Protein content of single immature (germinal vesicle) human oocytes [1-272 of 1910]

Individual human oocytes at the germinal vesicle stage were lysed, digested and analysed one cell at a time by label-free mass spectrometry. These oocytes are immature: they are arrested in prophase of the first meiotic division with an intact nucleus (the germinal vesicle). They also hold the maternal protein stores that support maturation and early embryonic development.

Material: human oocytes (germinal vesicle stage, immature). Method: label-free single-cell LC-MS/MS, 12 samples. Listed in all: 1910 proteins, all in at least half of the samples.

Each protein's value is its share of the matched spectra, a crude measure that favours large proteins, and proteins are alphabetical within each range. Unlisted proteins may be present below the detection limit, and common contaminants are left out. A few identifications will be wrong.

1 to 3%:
- MVP Major vault protein [Q14764]
- NLRP5 NACHT, LRR and PYD domains-containing protein 5 [P59047]
- PADI6 Inactive protein-arginine deiminase type-6 [Q6TGC4]

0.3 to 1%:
- ACTB Actin, cytoplasmic 1 [P60709]
- AKR1B1 Aldo-keto reductase family 1 member B1 [P15121]
- CLTC Clathrin heavy chain 1 [Q00610]
- DNAJC13 DnaJ homolog subfamily C member 13 [O75165]
- DYNC1H1 Cytoplasmic dynein 1 heavy chain 1 [Q14204]
- EZR Ezrin [P15311]
- FLNA Filamin-A [P21333]
- G6PD Glucose-6-phosphate 1-dehydrogenase [P11413]
- GSTM3 Glutathione S-transferase Mu 3 [P21266]
- HSP90AA1 Heat shock protein HSP 90-alpha [P07900]
- HSP90B1 Endoplasmin [P14625]
- HSPA4 Heat shock 70 kDa protein 4 [P34932]
- HSPA5 Endoplasmic reticulum chaperone BiP [P11021]
- HSPA8 Heat shock cognate 71 kDa protein [P11142]
- HSPA9 Stress-70 protein, mitochondrial [P38646]
- HSPD1 60 kDa heat shock protein, mitochondrial [P10809]
- KHDC3L KH domain-containing protein 3 [Q587J8]
- NLRP11 NACHT, LRR and PYD domains-containing protein 11 [P59045]
- NLRP13 NACHT, LRR and PYD domains-containing protein 13 [Q86W25]
- NLRP2 NACHT, LRR and PYD domains-containing protein 2 [Q9NX02]
- NLRP7 NACHT, LRR and PYD domains-containing protein 7 [Q8WX94]
- NLRP9 NACHT, LRR and PYD domains-containing protein 9 [Q7RTR0]
- PDIA3 Protein disulfide-isomerase A3 [P30101]
- PDIA4 Protein disulfide-isomerase A4 [P13667]
- PGK1 Phosphoglycerate kinase 1 [P00558]
- PITRM1 Presequence protease, mitochondrial [Q5JRX3]
- PKM Pyruvate kinase PKM [P14618]
- TLE6 Transducin-like enhancer protein 6 [Q9H808]
- TUBB8 Tubulin beta-8 chain [Q3ZCM7]
- UCHL1 Ubiquitin carboxyl-terminal hydrolase isozyme L1 [P09936]
- UHRF1 E3 ubiquitin-protein ligase UHRF1 [Q96T88]

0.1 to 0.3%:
- A1BG Alpha-1B-glycoprotein [P04217]
- ABHD10 Palmitoyl-protein thioesterase ABHD10, mitochondrial [Q9NUJ1]
- ACAA1 3-ketoacyl-CoA thiolase, peroxisomal [P09110]
- ACADM Medium-chain specific acyl-CoA dehydrogenase, mitochondrial [P11310]
- ACADVL Very long-chain specific acyl-CoA dehydrogenase, mitochondrial [P49748]
- ACAT1 Acetyl-CoA acetyltransferase, mitochondrial [P24752]
- ACLY ATP-citrate synthase [P53396]
- ACO1 Cytoplasmic aconitate hydratase [P21399]
- ACO2 Aconitate hydratase, mitochondrial [Q99798]
- ACOT9 Acyl-coenzyme A thioesterase 9, mitochondrial [Q9Y305]
- ACTN4 Alpha-actinin-4 [O43707]
- AFM Afamin [P43652]
- AHCY Adenosylhomocysteinase [P23526]
- AIFM1 Apoptosis-inducing factor 1, mitochondrial [O95831]
- ALDH7A1 Alpha-aminoadipic semialdehyde dehydrogenase [P49419]
- ALDH9A1 4-trimethylaminobutyraldehyde dehydrogenase [P49189]
- ALDOA Fructose-bisphosphate aldolase A [P04075]
- ANXA6 Annexin A6 [P08133]
- ARCN1 Coatomer subunit delta [P48444]
- ARF1 ADP-ribosylation factor 1 [P84077]
- ARG2 Arginase-2, mitochondrial [P78540]
- ASMTL Probable bifunctional dTTP/UTP pyrophosphatase/methyltransferase protein [O95671]
- ASTL Astacin-like metalloendopeptidase [Q6HA08]
- ATAD3A ATPase family AAA domain-containing protein 3A [Q9NVI7]
- ATAD3C ATPase family AAA domain-containing protein 3C [Q5T2N8]
- ATIC Bifunctional purine biosynthesis protein ATIC [P31939]
- ATP5F1A ATP synthase F(1) complex subunit alpha, mitochondrial [P25705]
- ATP5F1B ATP synthase F(1) complex subunit beta, mitochondrial [P06576]
- BPGM Bisphosphoglycerate mutase [P07738]
- CAD Multifunctional protein CAD [P27708]
- CALR Calreticulin [P27797]
- CAND1 Cullin-associated NEDD8-dissociated protein 1 [Q86VP6]
- CANX Calnexin [P27824]
- CAP1 Adenylyl cyclase-associated protein 1 [Q01518]
- CCDC6 Coiled-coil domain-containing protein 6 [Q16204]
- CCNI2 Cyclin-I2 [Q6ZMN8]
- CCT2 T-complex protein 1 subunit beta [P78371]
- CCT3 T-complex protein 1 subunit gamma [P49368]
- CCT4 T-complex protein 1 subunit delta [P50991]
- CCT5 T-complex protein 1 subunit epsilon [P48643]
- CCT6A T-complex protein 1 subunit zeta [P40227]
- CCT7 T-complex protein 1 subunit eta [Q99832]
- CCT8 T-complex protein 1 subunit theta [P50990]
- CDK5 Cyclin-dependent kinase 5 [Q00535]
- CFL1 Cofilin-1 [P23528]
- CIT Citron Rho-interacting kinase [O14578]
- CKAP5 Cytoskeleton-associated protein 5 [Q14008]
- CKB Creatine kinase B-type [P12277]
- CNDP2 Cytosolic non-specific dipeptidase [Q96KP4]
- COPA Coatomer subunit alpha [P53621]
- COPB1 Coatomer subunit beta [P53618]
- COPB2 Coatomer subunit beta' [P35606]
- COPS4 COP9 signalosome complex subunit 4 [Q9BT78]
- CRYM Ketimine reductase mu-crystallin [Q14894]
- CRYZ Quinone oxidoreductase [Q08257]
- CSE1L Exportin-2 [P55060]
- DDB1 DNA damage-binding protein 1 [Q16531]
- DDX1 ATP-dependent RNA helicase DDX1 [Q92499]
- DDX3X ATP-dependent RNA helicase DDX3X [O00571]
- DDX4 Probable ATP-dependent RNA helicase DDX4 [Q9NQI0]
- DDX6 Probable ATP-dependent RNA helicase DDX6 [P26196]
- DLD Dihydrolipoyl dehydrogenase, mitochondrial [P09622]
- DLGAP5 Disks large-associated protein 5 [Q15398]
- DLST Dihydrolipoyllysine-residue succinyltransferase component of 2-oxoglutarate dehydrogenase complex, mitochondrial [P36957]
- DNAJB1 DnaJ homolog subfamily B member 1 [P25685]
- DNM1L Dynamin-1-like protein [O00429]
- DPP3 Dipeptidyl peptidase 3 [Q9NY33]
- EEF1A1 Elongation factor 1-alpha 1 [P68104]
- EEF1G Elongation factor 1-gamma [P26641]
- EEF2 Elongation factor 2 [P13639]
- EIF4A1 Eukaryotic initiation factor 4A-I [P60842]
- ENO1 Alpha-enolase [P06733]
- EPHX1 Epoxide hydrolase 1 [P07099]
- ERLEC1 Endoplasmic reticulum lectin 1 [Q96DZ1]
- ETFB Electron transfer flavoprotein subunit beta [P38117]
- FASN Fatty acid synthase [P49327]
- FDXR NADPH:adrenodoxin oxidoreductase, mitochondrial [P22570]
- FH Fumarate hydratase, mitochondrial [P07954]
- FKBP4 Peptidyl-prolyl cis-trans isomerase FKBP4 [Q02790]
- FLNB Filamin-B [O75369]
- FN1 Fibronectin [P02751]
- GANAB Neutral alpha-glucosidase AB [Q14697]
- GAPDH Glyceraldehyde-3-phosphate dehydrogenase [P04406]
- GDF9 Growth/differentiation factor 9 [O60383]
- GDI2 Rab GDP dissociation inhibitor beta [P50395]
- GNPDA2 Glucosamine-6-phosphate deaminase 2 [Q8TDQ7]
- GOT1 Aspartate aminotransferase, cytoplasmic [P17174]
- GOT2 Aspartate aminotransferase, mitochondrial [P00505]
- GPD1 Glycerol-3-phosphate dehydrogenase [NAD(+)], cytoplasmic [P21695]
- GPI Glucose-6-phosphate isomerase [P06744]
- GRHPR Glyoxylate reductase/hydroxypyruvate reductase [Q9UBQ7]
- GSN Gelsolin [P06396]
- GSS Glutathione synthetase [P48637]
- GYG1 Glycogenin-1 [P46976]
- HINT1 Adenosine 5'-monophosphoramidase HINT1 [P49773]
- HSD17B4 Peroxisomal multifunctional enzyme type 2 [P51659]
- HSP90AB1 Heat shock protein HSP 90-beta [P08238]
- HSPA1A Heat shock 70 kDa protein 1A [P0DMV8]
- HSPA4L Heat shock 70 kDa protein 4L [O95757]
- HSPB1 Heat shock protein beta-1 [P04792]
- HSPE1 10 kDa heat shock protein, mitochondrial [P61604]
- HYOU1 Hypoxia up-regulated protein 1 [Q9Y4L1]
- IARS2 Isoleucine--tRNA ligase, mitochondrial [Q9NSE4]
- IDH1 Isocitrate dehydrogenase [NADP] cytoplasmic [O75874]
- IDH3A Isocitrate dehydrogenase [NAD] subunit alpha, mitochondrial [P50213]
- IDH3B Isocitrate dehydrogenase [NAD] subunit beta, mitochondrial [O43837]
- IGF2BP3 Insulin-like growth factor 2 mRNA-binding protein 3 [O00425]
- IMMT MICOS complex subunit MIC60 [Q16891]
- ITPR1 Inositol 1,4,5-trisphosphate-gated calcium channel ITPR1 [Q14643]
- KIF13B Kinesin-like protein KIF13B [Q9NQT8]
- KPNB1 Importin subunit beta-1 [Q14974]
- LAD1 Ladinin-1 [O00515]
- LDHAL6A L-lactate dehydrogenase A-like 6A [Q6ZMR3]
- LGALS1 Galectin-1 [P09382]
- LRPAP1 Alpha-2-macroglobulin receptor-associated protein [P30533]
- LRPPRC Leucine-rich PPR motif-containing protein, mitochondrial [P42704]
- LRRC40 Leucine-rich repeat-containing protein 40 [Q9H9A6]
- MAP1S Microtubule-associated protein 1S [Q66K74]
- MAP4 Microtubule-associated protein 4 [P27816]
- MDH1 Malate dehydrogenase, cytoplasmic [P40925]
- MDH2 Malate dehydrogenase, mitochondrial [P40926]
- MTMR3 Phosphatidylinositol-3,5-bisphosphate 3-phosphatase MTMR3 [Q13615]
- MYH9 Myosin-9 [P35579]
- NASP Nuclear autoantigenic sperm protein [P49321]
- NLRP14 NACHT, LRR and PYD domains-containing protein 14 [Q86W24]
- NLRP4 NACHT, LRR and PYD domains-containing protein 4 [Q96MN2]
- NPEPPS Puromycin-sensitive aminopeptidase [P55786]
- NSF Vesicle-fusing ATPase [P46459]
- OAT Ornithine aminotransferase, mitochondrial [P04181]
- OGDH 2-oxoglutarate dehydrogenase complex component E1 [Q02218]
- OOEP Oocyte-expressed protein homolog [A6NGQ2]
- OPA1 Dynamin-like GTPase OPA1, mitochondrial [O60313]
- OTUB1 Ubiquitin thioesterase OTUB1 [Q96FW1]
- P4HB Protein disulfide-isomerase [P07237]
- PABPC1L Polyadenylate-binding protein 1-like [Q4VXU2]
- PARK7 Parkinson disease protein 7 [Q99497]
- PDCD5 Programmed cell death protein 5 [O14737]
- PDCD6IP Programmed cell death 6-interacting protein [Q8WUM4]
- PDHA1 Pyruvate dehydrogenase E1 component subunit alpha, somatic form, mitochondrial [P08559]
- PDHB Pyruvate dehydrogenase E1 component subunit beta, mitochondrial [P11177]
- PFKL ATP-dependent 6-phosphofructokinase, liver type [P17858]
- PFN1 Profilin-1 [P07737]
- PGD 6-phosphogluconate dehydrogenase, decarboxylating [P52209]
- PLIN3 Perilipin-3 [O60664]
- PLS1 Plastin-1 [Q14651]
- PPIA Peptidyl-prolyl cis-trans isomerase A [P62937]
- PPIB Peptidyl-prolyl cis-trans isomerase B [P23284]
- PPM1F Protein phosphatase 1F [P49593]
- PRDX1 Peroxiredoxin-1 [Q06830]
- PRDX2 Peroxiredoxin-2 [P32119]
- PRDX6 Peroxiredoxin-6 [P30041]
- PSMC2 26S proteasome regulatory subunit 7 [P35998]
- PSMD1 26S proteasome non-ATPase regulatory subunit 1 [Q99460]
- PSMD11 26S proteasome non-ATPase regulatory subunit 11 [O00231]
- PSMD2 26S proteasome non-ATPase regulatory subunit 2 [Q13200]
- PSMD3 26S proteasome non-ATPase regulatory subunit 3 [O43242]
- RPN1 Dolichyl-diphosphooligosaccharide--protein glycosyltransferase subunit 1 [P04843]
- RPS6KA3 Ribosomal protein S6 kinase alpha-3 [P51812]
- SACM1L Phosphatidylinositol-3-phosphatase SAC1 [Q9NTJ5]
- SHMT2 Serine hydroxymethyltransferase, mitochondrial [P34897]
- SLC25A3 Solute carrier family 25 member 3 [Q00325]
- SLC25A5 ADP/ATP translocase 2 [P05141]
- SMS Spermine synthase [P52788]
- STIP1 Stress-induced-phosphoprotein 1 [P31948]
- SUGT1 Protein SGT1 homolog [Q9Y2Z0]
- TBCD Tubulin-specific chaperone D [Q9BTW9]
- TCL1A T-cell leukemia/lymphoma protein 1A [P56279]
- TCP1 T-complex protein 1 subunit alpha [P17987]
- TDRKH Tudor and KH domain-containing protein [Q9Y2W6]
- TOMM34 Mitochondrial import receptor subunit TOM34 [Q15785]
- TPI1 Triosephosphate isomerase [P60174]
- TRAP1 Heat shock protein 75 kDa, mitochondrial [Q12931]
- TTLL12 Tubulin--tyrosine ligase-like protein 12 [Q14166]
- TUBA1C Tubulin alpha-1C chain [Q9BQE3]
- TUFM Elongation factor Tu, mitochondrial [P49411]
- TXNRD1 Thioredoxin reductase 1, cytoplasmic [Q16881]
- UBA1 Ubiquitin-like modifier-activating enzyme 1 [P22314]
- UBA6 Ubiquitin-like modifier-activating enzyme 6 [A0AVT1]
- UGGT1 UDP-glucose:glycoprotein glucosyltransferase 1 [Q9NYU2]
- UGP2 UTP--glucose-1-phosphate uridylyltransferase [Q16851]
- UQCRC2 Cytochrome b-c1 complex subunit 2, mitochondrial [P22695]
- USP5 Ubiquitin carboxyl-terminal hydrolase 5 [P45974]
- USP9X Ubiquitin carboxyl-terminal hydrolase 9X [Q93008]
- VCP Transitional endoplasmic reticulum ATPase [P55072]
- VDAC1 Non-selective voltage-gated ion channel VDAC1 [P21796]
- VPS13C Intermembrane lipid transfer protein VPS13C [Q709C8]
- VPS35 Vacuolar protein sorting-associated protein 35 [Q96QK1]
- VWA5A von Willebrand factor A domain-containing protein 5A [O00534]
- WDFY1 WD repeat and FYVE domain-containing protein 1 [Q8IWB7]
- WDR1 WD repeat-containing protein 1 [O75083]
- YBX2 Y-box-binding protein 2 [Q9Y2T7]
- YWHAE 14-3-3 protein epsilon [P62258]
- ZNF840P Zinc finger protein 840 [A6NDX5]
- ZP2 Zona pellucida sperm-binding protein 2 [Q05996]

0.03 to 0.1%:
- ACAT2 Acetyl-CoA acetyltransferase, cytosolic [Q9BWD1]
- ACTA1 Actin, alpha skeletal muscle [P68133]
- AFG3L2 Mitochondrial inner membrane m-AAA protease component AFG3L2 [Q9Y4W6]
- ANXA7 Annexin A7 [P20073]
- AP1B1 AP-1 complex subunit beta-1 [Q10567]
- AP1M1 AP-1 complex subunit mu-1 [Q9BXS5]
- APEH Acylamino-acid-releasing enzyme [P13798]
- BCAP31 B-cell receptor-associated protein 31 [P51572]
- CAPRIN2 Caprin-2 [Q6IMN6]
- COPS5 COP9 signalosome complex subunit 5 [Q92905]
- CUL5 Cullin-5 [Q93034]
- ECHS1 Enoyl-CoA hydratase, mitochondrial [P30084]
- EIF5A Eukaryotic translation initiation factor 5A-1 [P63241]
- ETFA Electron transfer flavoprotein subunit alpha, mitochondrial [P13804]
- GDAP1 Ganglioside-induced differentiation-associated protein 1 [Q8TB36]
- GLO1 Lactoylglutathione lyase [Q04760]
- HARS1 Histidine--tRNA ligase, cytoplasmic [P12081]
- ICAM1 Intercellular adhesion molecule 1 [P05362]
- LRRC47 Leucine-rich repeat-containing protein 47 [Q8N1G4]
- LSM14B Protein LSM14 homolog B [Q9BX40]
- MTHFD1 C-1-tetrahydrofolate synthase, cytoplasmic [P11586]
- MYO6 Unconventional myosin-VI [Q9UM54]
- NCEH1 Neutral cholesterol ester hydrolase 1 [Q6PIU2]
- NIPSNAP3A Protein NipSnap homolog 3A [Q9UFN0]
- PAFAH1B1 Platelet-activating factor acetylhydrolase IB subunit beta [P43034]
- PCMT1 Protein-L-isoaspartate(D-aspartate) O-methyltransferase [P22061]
- PDIA6 Protein disulfide-isomerase A6 [Q15084]
- PHB2 Prohibitin-2 [Q99623]
- PRKCSH Glucosidase 2 subunit beta [P14314]
- PSMD6 26S proteasome non-ATPase regulatory subunit 6 [Q15008]
- PTGR1 Prostaglandin reductase 1 [Q14914]
- PYGB Glycogen phosphorylase, brain form [P11216]
- QDPR Dihydropteridine reductase [P09417]
- RMDN3 Regulator of microtubule dynamics protein 3 [Q96TC7]
- RPS27A Ubiquitin-ribosomal protein eS31 fusion protein [P62979]
- SARS2 Serine--tRNA ligase, mitochondrial [Q9NP81]
- SEC23A Protein transport protein Sec23A [Q15436]
- SLC25A12 Electrogenic aspartate/glutamate antiporter SLC25A12, mitochondrial [O75746]
- STXBP2 Syntaxin-binding protein 2 [Q15833]
- TOMM70 Mitochondrial import receptor subunit TOM70 [O94826]
- TRAF2 TNF receptor-associated factor 2 [Q12933]
- TXNDC5 Thioredoxin domain-containing protein 5 [Q8NBS9]
- WFS1 Wolframin [O76024]
- YWHAQ 14-3-3 protein theta [P27348]

Components of the subcortical maternal complex rank near the top, including PADI6, NLRP5, TLE6 and KHDC3L, along with several other NLRP family members. This oocyte-specific structure is needed for early embryo development. TUBB8, a beta-tubulin specific to oocytes and early embryos, and the vault protein MVP are also among the most abundant.